# Transcription elongation factor SPT5 (Supt5h) in Mus musculus [O55201] (entries 1 to 185 of 370)

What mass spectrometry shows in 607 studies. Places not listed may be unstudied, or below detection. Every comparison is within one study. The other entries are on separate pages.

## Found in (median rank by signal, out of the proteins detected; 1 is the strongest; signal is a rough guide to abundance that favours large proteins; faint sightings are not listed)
- spermatocytes | rank 240 of 7000 (1 study)
- activated CD4+ T cells | rank 220 of 4600 (2 studies, 190 to 250)
- spermatogonia | rank 250 of 5900 (2 studies, 210 to 300)
- E0771 cells | rank 270 of 6000 (1 study)
- activated B cells | rank 340 of 7800 (2 studies, 170 to 520)
- B cells | rank 350 of 6000 (3 studies, 270 to 420)
- Th2 cells | rank 380 of 7200 (2 studies, 160 to 600)
- B16-F10 cells | rank 400 of 7400 (1 study)
- NSC-34 cells | rank 380 of 6300 (1 study)
- N9 microglia | rank 390 of 6300 (1 study)
- naive CD8+ T cells | rank 340 of 4700 (2 studies, 220 to 460)
- spleen B cells | rank 400 of 5900 (2 studies, 380 to 410)
- lymph node T cells | rank 460 of 7000 (1 study)
- embryo head | rank 540 of 7400 (1 study)
- ML-1 cells | rank 530 of 7000 (1 study)
- spleen T cells | rank 370 of 3300 (1 study)
- bone marrow pro/pre-B cells | rank 410 of 4200 (1 study)
- naive CD4+ T cells | rank 390 of 3500 (4 studies, 190 to 560)
- induced regulatory T cells | rank 420 of 3800 (1 study)
- CD4+ T cells | rank 570 of 6600 (8 studies, middle half 380 to 930)
- blood progenitor cells | rank 670 of 8300 (1 study)
- T cells | rank 570 of 5100 (4 studies, 390 to 1400)
- posterior presomitic mesoderm | rank 700 of 7400 (1 study)
- anterior presomitic mesoderm | rank 710 of 7500 (1 study)
- cortical astrocytes | rank 690 of 6500 (1 study)
- gastruloids | rank 610 of 5000 (1 study)
- orthotopic ovarian tumor | rank 260 of 930 (1 study)
- MH22a cells | rank 690 of 6300 (1 study)
- somites | rank 750 of 7500 (1 study)
- marginal zone B cells | rank 610 of 4900 (1 study)
- LLC cells | rank 650 of 5500 (1 study)
- splenic marginal zone B cells | rank 610 of 4900 (1 study)
- tendon | rank 420 of 2300 (1 study)
- round spermatids | rank 690 of 6100 (2 studies, 290 to 1100)
- activated splenocytes | rank 660 of 5000 (1 study)
- B16 cells | rank 690 of 5600 (1 study)
- lung tumor | rank 660 of 5000 (2 studies, 470 to 850)
- blastocyst | rank 620 of 4300 (4 studies, 500 to 1700)
- preMegE bone marrow progenitors | rank 610 of 4200 (1 study)
- head | rank 720 of 5800 (1 study)
- lineage-negative bone marrow cells | rank 610 of 4000 (1 study)
- kidney medullary cells | rank 630 of 4200 (1 study)
- cytotoxic T cells | rank 790 of 6600 (5 studies, 740 to 810)
- CD8+ T cells | rank 790 of 6500 (15 studies, middle half 620 to 1100)
- embryo | rank 750 of 5700 (1 study)
- splenic CD4+ T cells | rank 410 of 1700 (1 study)
- AML cells | rank 740 of 5600 (1 study)
- spinal cord neural stem cells | rank 740 of 5400 (1 study)
- cortical neurons (Mus musculus with West Nile virus) | rank 720 of 4800 (1 study)
- preCFU-E bone marrow progenitors | rank 700 of 4400 (1 study)
- mammary tumor cells | rank 550 of 2700 (1 study)
- muscle satellite cells | rank 550 of 2700 (1 study)
- embryonic stem cells | rank 770 of 4900 (26 studies, middle half 640 to 1100)
- MutuDC cells | rank 900 of 6400 (1 study)
- ovary | rank 950 of 6900 (2 studies, 870 to 1000)
- T-cell blasts | rank 740 of 4100 (1 study)
- LM3 cells | rank 890 of 5800 (1 study)
- neocortex | rank 850 of 5100 (1 study)
- Th17 cells | rank 800 of 4600 (2 studies, 350 to 1300)
- cecal submucosal edema | rank 540 of 2100 (1 study)
- mini-oocytes | rank 950 of 6000 (1 study)
- forebrain excitatory neurons | rank 830 of 4700 (1 study)
- pre-B cells | rank 670 of 3000 (2 studies, 660 to 680)
- cortical thymic epithelial cells | rank 670 of 2900 (1 study)
- hematopoietic stem cells | rank 890 of 5100 (2 studies, 730 to 1000)
- fibroblasts | rank 1000 of 6400 (2 studies, 960 to 1000)
- lung adenocarcinoma cells | rank 930 of 5500 (1 study)
- Ba/F3 cells | rank 890 of 4900 (3 studies, 870 to 1500)
- bone marrow monocytes | rank 820 of 4100 (1 study)
- alveolar type 2 cells | rank 780 of 3700 (1 study)
- testis | rank 960 of 5500 (8 studies, middle half 500 to 1200)
- colon epithelial cells | rank 980 of 5800 (4 studies, 860 to 1700)
- bone marrow inflammatory monocytes | rank 1100 of 6700 (1 study)
- pluripotent stem cells | rank 1100 of 7000 (1 study)
- peritoneal mast cells | rank 890 of 4700 (1 study)
- glomeruli | rank 1300 of 9700 (1 study)
- mIMCD-3 cells | rank 930 of 5100 (2 studies, 640 to 1200)
- iKras PDAC cells | rank 950 of 5100 (1 study)
- thymus | rank 1200 of 7800 (3 studies, 570 to 1200)
- forebrain | rank 1200 of 7600 (1 study)
- dorsal root ganglion macrophages | rank 580 of 1900 (1 study)
- inhibitory forebrain neurons | rank 830 of 3800 (1 study)
- liver endothelial cells | rank 890 of 4100 (1 study)
- leukemia stem cells | rank 1100 of 6100 (2 studies, 870 to 1300)
- CGR8 cells | rank 1100 of 6000 (1 study)
- spinal cord stem cell cultures | rank 990 of 4900 (1 study)
- peritoneal exudate cells | rank 990 of 4700 (1 study)
- microglia | rank 1100 of 6000 (9 studies, middle half 1000 to 1700)
- neural retina | rank 1100 of 6200 (2 studies, 910 to 1400)
- cardiac endothelial cells | rank 680 of 2100 (1 study)
- colon (Mus musculus with Citrobacter rodentium) | rank 1000 of 4700 (1 study)
- natural killer cells | rank 1000 of 4600 (2 studies, 510 to 1500)
- dendritic cells | rank 350 of 560 (1 study)
- 8-cell embryo | rank 940 of 3900 (2 studies, 930 to 960)
- glomerular endothelial cells | rank 960 of 4000 (1 study)
- liver sinusoidal endothelial cells | rank 1200 of 6500 (1 study)
- MIN6 cells | rank 1200 of 5600 (2 studies, 1100 to 1200)
- J774A.1 cells | rank 1200 of 5900 (1 study)
- BMA3.1A7 cells | rank 1200 of 5500 (1 study)
- podocytes | rank 1200 of 5500 (2 studies, 1100 to 1300)
- morula | rank 790 of 2400 (4 studies, 670 to 1200)
- AML12 cells | rank 1000 of 4100 (3 studies, 780 to 1400)
- neural stem cells | rank 1000 of 4000 (3 studies, 780 to 1700)
- mesangial cells | rank 960 of 3500 (1 study)
- preosteoclasts | rank 1200 of 5600 (1 study)
- spleen | rank 1300 of 6300 (12 studies, middle half 680 to 1700)
- small cell lung cancer cells | rank 1300 of 5700 (1 study)
- blood myeloid cells | rank 1300 of 6000 (1 study)
- Hoxb8-FL cells | rank 870 of 2600 (1 study)
- NIH-3T3 cells | rank 1200 of 4900 (7 studies, 1000 to 2000)
- neural progenitor cells | rank 1200 of 4600 (2 studies, 940 to 1500)
- lung tumor-derived cells | rank 750 of 1800 (1 study)
- CLU177 cells | rank 1100 of 4100 (1 study)
- hematopoietic progenitor cells | rank 1500 of 6600 (1 study)
- Pfa1 cells | rank 1200 of 4100 (1 study)
- bone marrow neutrophils | rank 1200 of 4000 (3 studies, 860 to 1400)
- pancreas | rank 1500 of 7000 (3 studies, 430 to 2100)
- spinal cord macrophages | rank 1700 of 8400 (1 study)
- pancreatic cancer organoids | rank 1300 of 5100 (1 study)
- KPK cells | rank 1100 of 3700 (1 study)
- cortical neurons | rank 1400 of 5800 (6 studies, 620 to 2400)
- MEF cells | rank 1400 of 5100 (1 study)
- NCU10K cells | rank 1200 of 3600 (1 study)
- embryonic fibroblasts | rank 1400 of 5500 (23 studies, middle half 1100 to 1800)
- retina | rank 1100 of 3000 (16 studies, middle half 810 to 1300)
- IMG microglial cells | rank 1700 of 7700 (2 studies, 1700 to 1800)
- retinal progenitor cells | rank 1300 of 4700 (1 study)
- immortalized macrophages | rank 1200 of 3400 (2 studies, 1100 to 1200)
- γδT17 cells | rank 1500 of 6100 (1 study)
- blood basophils | rank 1200 of 3700 (1 study)
- colon epithelium (Mus musculus with Citrobacter rodentium) | rank 1600 of 6300 (1 study)
- cortical projection neurons | rank 760 of 1400 (1 study)
- bone marrow-derived macrophages | rank 1500 of 5600 (10 studies, middle half 1200 to 2300)
- diaphragm | rank 1600 of 6100 (1 study)
- reprogrammed hepatocytes | rank 1300 of 3800 (1 study)
- MPC3 cells | rank 1000 of 2500 (1 study)
- ileum | rank 1300 of 3800 (2 studies, 920 to 1600)
- intestinal organoids | rank 1400 of 4600 (3 studies, 1200 to 2400)
- RAW264.7 cells | rank 1500 of 5100 (4 studies, 880 to 1600)
- Hoxb8 progenitor cells | rank 1400 of 4800 (1 study)
- Neuro-2a cells | rank 1700 of 6900 (3 studies, 1300 to 2200)
- tail tendon | rank 1000 of 2300 (1 study)
- lung neutrophils | rank 1300 of 4000 (2 studies, 780 to 1900)
- gastric epithelial cells | rank 1400 of 4400 (1 study)
- activated T cells | rank 1000 of 2300 (1 study)
- rod photoreceptors | rank 690 of 1100 (1 study)
- BV-2 cells | rank 1600 of 6100 (4 studies, 950 to 2400)
- embryonic cerebral cortex | rank 1700 of 6200 (2 studies, 1600 to 1700)
- muscle stem cells | rank 1600 of 5900 (2 studies)
- bone marrow-derived dendritic cells | rank 1200 of 3200 (1 study)
- LSK hematopoietic stem and progenitor cells | rank 860 of 1500 (1 study)
- sublingual gland | rank 1400 of 3900 (1 study)
- alveolar macrophages | rank 1400 of 4000 (1 study)
- immortalized bone marrow-derived macrophages | rank 1500 of 4400 (5 studies, 980 to 1900)
- C2C12 myoblasts | rank 930 of 1700 (1 study)
- cancer-associated fibroblasts | rank 1700 of 5500 (1 study)
- neuroblastoma tumor | rank 2100 of 8200 (2 studies, 1800 to 2300)
- peritoneal macrophages | rank 1900 of 6800 (1 study)
- cortical cultures | rank 1200 of 2700 (2 studies, 600 to 1800)
- distal colon | rank 1800 of 6000 (1 study)
- hepatoma cells | rank 2200 of 8600 (1 study)
- lung fibroblasts | rank 2000 of 7100 (1 study)
- C2C12 cells | rank 1800 of 6100 (2 studies, 1200 to 2500)
- cerebral cortex | rank 1900 of 6300 (9 studies, middle half 1500 to 2900)
- proximal colon | rank 1800 of 5900 (1 study)
- muscle | rank 1400 of 3500 (2 studies, 1100 to 1700)
- kidney glomerulus | rank 2200 of 8800 (1 study)
- cortical cultures (Mus musculus with Human alphaherpesvirus 1) | rank 1500 of 4100 (1 study)
- femur | rank 1900 of 6200 (1 study)
- primary myoblasts | rank 1700 of 5000 (2 studies, 1300 to 2100)
- bEnd.3 cells | rank 1800 of 5300 (2 studies, 1500 to 2000)
- tenocytes | rank 1900 of 6200 (1 study)
- pelvis | rank 1900 of 6100 (1 study)
- cardiac outflow tract | rank 1900 of 6200 (1 study)
- pancreatic islets | rank 1900 of 5900 (5 studies, 1400 to 2600)
- lens | rank 1400 of 3100 (2 studies, 1100 to 1600)
- glomerulus | rank 1800 of 5100 (4 studies, 1500 to 1800)
- back skin | rank 1500 of 3600 (1 study)
- Y1 cells | rank 1400 of 3400 (1 study)
- lens fiber cells | rank 1200 of 2300 (1 study)
- paw skin | rank 2100 of 6900 (2 studies)
- cultured microglia | rank 2100 of 7000 (1 study)
- CT26 cells | rank 1100 of 2100 (1 study)
- full-grown oocytes | rank 1600 of 4200 (1 study)
- forearm bone | rank 2000 of 6400 (1 study)